== RAB8A – Ras-related protein Rab-8A, Gallus gallus [Q5F470] ==

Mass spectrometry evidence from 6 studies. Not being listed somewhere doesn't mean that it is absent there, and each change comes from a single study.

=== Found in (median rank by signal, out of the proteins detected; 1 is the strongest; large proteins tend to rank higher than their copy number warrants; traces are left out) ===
- brain	no. 650 of 6300 (1 study)
- DT40 cells	no. 2100 of 6100 (1 study)
- midbrain	no. 2300 of 5800 (1 study)
- DF-1 cells	no. 1700 of 2800 (1 study)
- DF-1 cells (Gallus gallus with Infectious bursal disease virus)	no. 1800 of 2900 (1 study)
- liver	no. 2600 of 5300 (1 study)

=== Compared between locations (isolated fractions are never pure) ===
- Gallus gallus embryo cells; migrasomes (collagen) vs cell body: 1.4x higher (n=3)